Proteins co-immunoprecipitated with casein kinase 1α from human cells at a 2 h time point, against CK1α-knockout cells

Casein kinase 1α (CK1α, encoded by CSNK1A1) is a kinase that the study places at two steps of the cGAS–STING pathway. It helps keep the DNA sensor cGAS from being degraded, and it promotes degradation of STING after STING agonist treatment. CK1α was immunoprecipitated from wild-type human cultured cells 2 h into a time course, and the same procedure on CK1α-knockout cells shows what the antibody captures without the kinase.

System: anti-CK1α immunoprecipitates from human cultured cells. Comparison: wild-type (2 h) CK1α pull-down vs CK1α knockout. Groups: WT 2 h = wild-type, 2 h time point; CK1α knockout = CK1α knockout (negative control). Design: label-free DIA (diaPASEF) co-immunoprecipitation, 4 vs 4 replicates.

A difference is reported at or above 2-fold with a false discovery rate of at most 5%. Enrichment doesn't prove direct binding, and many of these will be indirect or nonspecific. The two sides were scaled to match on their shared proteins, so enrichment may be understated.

Of 3937 proteins tested, 123 were enriched.

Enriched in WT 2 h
Symbol	Name	Factor	q
CSNK1A1	Casein kinase I isoform alpha	88x	0.0001
GAPVD1	GTPase-activating protein and VPS9 domain-containing protein 1	36x	0.0001
HNRNPR	Heterogeneous nuclear ribonucleoprotein R	32x	0.0009
HNRNPC	Heterogeneous nuclear ribonucleoproteins C1/C2	25x	0.001
KHDRBS1	KH domain-containing, RNA-binding, signal transduction-associated protein 1	23x	0.0009
ILF3	Interleukin enhancer-binding factor 3	21x	6e-05
ILF2	Interleukin enhancer-binding factor 2	20x	8e-05
RBMXL1	RNA binding motif protein, X-linked-like-1	15x	0.02
RBMX	RNA-binding motif protein, X chromosome	14x	0.0009
FAM83H	Protein FAM83H	12x	0.001
SRSF9	Serine/arginine-rich splicing factor 9	7.1x	0.001
HNRNPF	Heterogeneous nuclear ribonucleoprotein F	7x	0.002
RALY	RNA-binding protein Raly	6.7x	0.01
RBM45	RNA-binding protein 45	6.3x	0.02
FAM83D	Protein FAM83D	5.8x	0.0002
PIK3AP1	Phosphoinositide 3-kinase adapter protein 1	5.3x	0.0004
HNRNPDL	Heterogeneous nuclear ribonucleoprotein D-like	5x	0.002
AKAP8	A-kinase anchor protein 8	5x	0.002
LRWD1	Leucine-rich repeat and WD repeat-containing protein 1	4.4x	0.02
HNRNPL	Heterogeneous nuclear ribonucleoprotein L	4.4x	0.01
DDX5	Probable ATP-dependent RNA helicase DDX5	4.3x	0.002
SAFB	Scaffold attachment factor B1	4.2x	0.005
RBM14	RNA-binding protein 14	4.1x	0.002
AKAP8L	A-kinase anchor protein 8-like	4x	0.02
KLHL13	Kelch-like protein 13	3.8x	0.002
FAU	Ubiquitin-like FUBI-ribosomal protein eS30 fusion protein	3.8x	0.01
DDX17	Probable ATP-dependent RNA helicase DDX17	3.8x	0.002
OAS2	2'-5'-oligoadenylate synthase 2	3.7x	0.05
MOV10	Helicase MOV-10	3.7x	0.02
IGF2BP2	Insulin-like growth factor 2 mRNA-binding protein 2	3.6x	0.02
HNRNPK	Heterogeneous nuclear ribonucleoprotein K	3.6x	0.02
PCK2	Phosphoenolpyruvate carboxykinase [GTP], mitochondrial	3.4x	0.002
TUBGCP2	Gamma-tubulin complex component 2	3.4x	0.006
LTV1	Protein LTV1 homolog	3.2x	0.03
TNRC6A	Trinucleotide repeat-containing gene 6A protein	3.2x	0.004
ERBIN	Erbin	3.2x	0.02
SEC16A	Protein transport protein Sec16A	3.2x	0.01
TUBG1	Tubulin gamma-1 chain	3.2x	0.004
DAZAP1	DAZ-associated protein 1	3.2x	0.005
SAMHD1	Deoxynucleoside triphosphate triphosphohydrolase SAMHD1	3.1x	0.002
RBM7	RNA-binding protein 7	3.1x	0.02
YTHDF2	YTH domain-containing family protein 2	3x	0.005
KLHL26	Kelch-like protein 26	3x	0.004
APOBEC3G	DNA dC->dU-editing enzyme APOBEC-3G	3x	0.02
PPIG	Peptidyl-prolyl cis-trans isomerase G	3x	0.04
ARHGEF2	Rho guanine nucleotide exchange factor 2	3x	0.002
DNM2	Dynamin-2	3x	0.006
ITPR3	Inositol 1,4,5-trisphosphate-gated calcium channel ITPR3	3x	0.006
SYNCRIP	Heterogeneous nuclear ribonucleoprotein Q	2.9x	0.01
HNRNPA0	Heterogeneous nuclear ribonucleoprotein A0	2.9x	0.01
PSMC1	26S proteasome regulatory subunit 4	2.9x	0.01
ABCB10	ATP-binding cassette sub-family B member 10, mitochondrial	2.9x	0.002
HNRNPM	Heterogeneous nuclear ribonucleoprotein M	2.9x	0.003
RASAL2	Ras GTPase-activating protein nGAP	2.9x	0.03
TAF15	TATA-binding protein-associated factor 2N	2.9x	0.007
ARGLU1	Arginine and glutamate-rich protein 1	2.8x	0.004
ZFR	Zinc finger RNA-binding protein	2.8x	0.04
BRWD3	Bromodomain and WD repeat-containing protein 3	2.8x	0.01
HNRNPAB	Heterogeneous nuclear ribonucleoprotein A/B	2.7x	0.02
TNRC6B	Trinucleotide repeat-containing gene 6B protein	2.7x	0.003
TNPO1	Transportin-1	2.7x	0.009
TIFAB	TRAF-interacting protein with FHA domain-containing protein B	2.6x	0.01
DDX21	Nucleolar RNA helicase 2	2.6x	0.004
Q6ZSR9	Uncharacterized protein FLJ45252	2.6x	0.01
YTHDF1	YTH domain-containing family protein 1	2.6x	0.004
PSMC5	26S proteasome regulatory subunit 8	2.6x	0.02
ATXN2	Ataxin-2	2.5x	0.04
CLPX	ATP-dependent clpX-like chaperone, mitochondrial	2.5x	0.006
LONP1	Lon protease homolog, mitochondrial	2.5x	0.002
NOP58	Nucleolar protein 58	2.5x	0.01
SNX9	Sorting nexin-9	2.5x	0.02
PDK1	[Pyruvate dehydrogenase (acetyl-transferring)] kinase isozyme 1, mitochondrial	2.5x	0.005
COQ8A	Atypical kinase COQ8A, mitochondrial	2.5x	0.007
PSMC6	26S proteasome regulatory subunit 10B	2.4x	0.02
SERPINB10	Serpin B10	2.4x	0.006
HK1	Hexokinase-1	2.4x	0.003
NCF1B/NCF1	Putative neutrophil cytosol factor 1B	2.4x	0.01
USP34	Ubiquitin carboxyl-terminal hydrolase 34	2.4x	0.01
MATR3	Matrin-3	2.4x	0.004
ATP5F1A	ATP synthase F(1) complex subunit alpha, mitochondrial	2.4x	0.005
ZCCHC8	Zinc finger CCHC domain-containing protein 8	2.3x	0.009
KIFAP3	Kinesin-associated protein 3	2.3x	0.01
COL18A1	Collagen alpha-1(XVIII) chain	2.3x	0.04
SERPINB8	Serpin B8	2.3x	0.005
EXOC2	Exocyst complex component 2	2.3x	0.04
SRSF10	Serine/arginine-rich splicing factor 10	2.3x	0.01
TUBA1A	Tubulin alpha-1A chain	2.3x	0.01
EWSR1	RNA-binding protein EWS	2.2x	0.006
UBR1	E3 ubiquitin-protein ligase UBR1	2.2x	0.01
SFXN3	Sideroflexin-3	2.2x	0.007
PDPK1	3-phosphoinositide-dependent protein kinase 1	2.2x	0.01
OAT	Ornithine aminotransferase, mitochondrial	2.2x	0.01
PDHB	Pyruvate dehydrogenase E1 component subunit beta, mitochondrial	2.2x	0.005
TNPO3	Transportin-3	2.2x	0.005
SCYL1	N-terminal kinase-like protein	2.2x	0.007
HAX1	HCLS1-associated protein X-1	2.2x	0.02
RBFOX2	RNA binding protein fox-1 homolog 2	2.2x	0.04
MRM3	rRNA methyltransferase 3, mitochondrial	2.2x	0.009
UTP15	U3 small nucleolar RNA-associated protein 15 homolog	2.2x	0.03
MTREX	Exosome RNA helicase MTR4	2.1x	0.01
TTI1	TELO2-interacting protein 1 homolog	2.1x	0.04
AASDHPPT	L-aminoadipate-semialdehyde dehydrogenase-phosphopantetheinyl transferase	2.1x	0.007
CNNM2	Metal transporter CNNM2	2.1x	0.01
YTHDF3	YTH domain-containing family protein 3	2.1x	0.006
CNDP2	Cytosolic non-specific dipeptidase	2.1x	0.009
PSMC3	26S proteasome regulatory subunit 6A	2.1x	0.02
AGO2	Protein argonaute-2	2.1x	0.01
AHNAK	Neuroblast differentiation-associated protein AHNAK	2.1x	0.01
FAM168A	Protein FAM168A	2.1x	0.03
VIM	Vimentin	2.1x	0.01
TOP2B	DNA topoisomerase 2-beta	2.1x	0.03
GCDH	Glutaryl-CoA dehydrogenase, mitochondrial	2.1x	0.01
SEC24B	Protein transport protein Sec24B	2x	0.006
IQGAP1	Ras GTPase-activating-like protein IQGAP1	2x	0.006
TTC27	Tetratricopeptide repeat protein 27	2x	0.009
LENG8	Leukocyte receptor cluster member 8	2x	0.01
CYP20A1	Cytochrome P450 20A1	2x	0.01
PAK2	Serine/threonine-protein kinase PAK 2	2x	0.007
RFC1	Replication factor C subunit 1	2x	0.01

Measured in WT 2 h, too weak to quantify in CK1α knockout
Gene	Protein	Replicates detected
FAM83G	Protein FAM83G	4/4
SNX24	Sorting nexin-24	4/4
IGF2BP1	Insulin-like growth factor 2 mRNA-binding protein 1	4/4
IFIT2	Interferon-induced protein with tetratricopeptide repeats 2	4/4

The enriched set includes the CK1-anchoring proteins FAM83D, FAM83G and FAM83H, together with a large group of hnRNPs and other RNA-binding proteins, part of which may co-purify through RNA. The interferon-induced protein IFIT2 was found in the wild-type pull-down and not detected in the knockout pull-down. The knockout line is a separate clone, so a few differences could reflect clonal variation.